## Corynebacterium glutamicum ATCC 13032 under iron limitation compared with regular iron supply

Corynebacterium glutamicum was grown in glucose minimal medium with either 1 µM or 36 µM iron and harvested in late exponential phase. Whole-cell proteomes were compared by label-free SWATH mass spectrometry. In this bacterium the repressor DtxR shuts down iron uptake genes when iron is plentiful. RipA, which DtxR itself controls, represses genes for abundant iron-containing proteins such as aconitase when iron is scarce.

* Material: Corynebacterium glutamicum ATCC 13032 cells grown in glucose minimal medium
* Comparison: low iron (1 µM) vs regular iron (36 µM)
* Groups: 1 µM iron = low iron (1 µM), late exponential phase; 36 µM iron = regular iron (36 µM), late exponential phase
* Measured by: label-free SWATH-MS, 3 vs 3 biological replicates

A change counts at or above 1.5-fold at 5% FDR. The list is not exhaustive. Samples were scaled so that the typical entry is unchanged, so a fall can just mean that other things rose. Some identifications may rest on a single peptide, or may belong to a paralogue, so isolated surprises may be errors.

Of 1123 proteins tested, 23 were higher and 11 lower in “1 µM iron” than in “36 µM iron”.

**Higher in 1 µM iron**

| id | protein name | fold change | replicates agreeing |
| --- | --- | --- | --- |
| 62389234_group_cg0405 | cobalamin_Fe3+-siderophores transport system, secreted component | 11× | 3/3 |
| 62389397_group_cg0590 | cobalamin_Fe3+-siderophores transport system, permease component | 11× | 3/3 |
| 62389873_group_cg1120 | ripA, transcriptional regulator of iron proteins, AraC family | 8.6× | 3/3 |
| 62389700_group_cg0924 | ABC-type cobalamin_Fe3+-siderophores transport sys | 8.2× | 3/3 |
| 62389536_group_cg0748 | cobalamin_Fe3+-siderophores transport systems, secreted component | 6.7× | 3/3 |
| 62389291_group_cg0470, | conserved secreted protein | 6.4× | 3/3 |
| 62391514_group_cg2962, | uncharacterized enzyme involved in biosynthesis of extracellular polysaccharides | 6.1× | 3/3 |
| 62389558_group_cg0771, | irp1, DtxR_iron regulated lipoprotein precursor, secrete | 5.9× | 3/3 |
| 62391067_group_cg2445 | hmuO, probable HEME oxygenase | 4.9× | 3/3 |
| 62391378_group_cg2797, | hypothetical protein cg2797 | 4.7× | 3/3 |
| 62389554_group_cg0767, | siderophore-interacting protein | 4.6× | 3/3 |
| 62389703_group_cg0928 | ABC-type cobalamin_Fe3+-siderophores transport system, ATPase component | 3.6× | 3/3 |
| 62390916_group_cg2283, | hypothetical protein cg2283 | 3.5× | 3/3 |
| 62390943_group_cg2311 | SAM-dependent methyltransferase | 2.8× | 3/3 |
| 62391577_group_cg3036 | xthA, exodeoxyribonuclease III | 2.7× | 3/3 |
| 62390135_group_cg1405, | siderophore-interacting protein | 2.6× | 3/3 |
| 62390189_group_cg1476 | thiC, thiamine biosynthesis protein ThiC | 2.4× | 3/3 |
| 62390710_group_cg2052, | putative secreted protein | 2.2× | 3/3 |
| 62391377_group_cg2796 | MMGE_PRPD family protein | 2.2× | 3/3 |
| 62391172_group_cg2559 | aceB, malate synthase | 2.1× | 3/3 |
| 62391171_group_cg2558, | related to aldose 1-epimerase | 2× | 3/3 |
| 62391301_group_cg2705 | amyE, maltose-binding protein precursor | 1.8× | 3/3 |
| 62390265_group_cg1565 | rplT, 50S ribosomal protein L20 | 1.6× | 3/3 |

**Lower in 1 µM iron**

| gene or accession | protein | fold change | replicates agreeing |
| --- | --- | --- | --- |
| 62391441_group_cg2883 | SAM-dependent methyltransferase | 6× | 3/3 |
| 62390077_group_cg1344 | narG, nitrate reductase 2, alpha subunit | 3.5× | 3/3 |
| 62389958_group_cg1216 | nadA, quinolinate synthetase | 2.5× | 3/3 |
| 62390489_group_cg1810, | gmk, guanylate kinase | 2.5× | 3/3 |
| 62390422_group_cg1737, | acn, aconitate hydratase | 2.3× | 3/3 |
| 62391362_group_cg2779 | serB, phosphoserine phosphatase | 2.2× | 3/3 |
| 62391589_group_cg3048, | pta, phosphate acetyltransferase | 2.1× | 3/3 |
| 62391588_group_cg3047 | ackA, acetate_propionate kinase | 2× | 3/3 |
| 62391241_group_cg2631 | pcaH, protocatechuate dioxygenase beta subunit | 2× | 3/3 |
| 62390029_group_cg1290 | metE, 5-methyltetrahydropteroyltriglutamate--homocysteine methyltransferase | 1.7× | 3/3 |
| 62390155_group_cg1432 | ilvD, dihydroxy-acid dehydratase | 1.5× | 3/3 |

The proteins higher under low iron are dominated by ABC transport components for siderophores and cobalamin, siderophore-interacting proteins, the heme oxygenase HmuO and the regulator RipA. These are typical members of the DtxR iron-starvation regulon. Among the proteins lower under low iron are aconitase, a known RipA target, the nitrate reductase subunit NarG and the acetate-activating enzymes phosphate acetyltransferase and acetate kinase.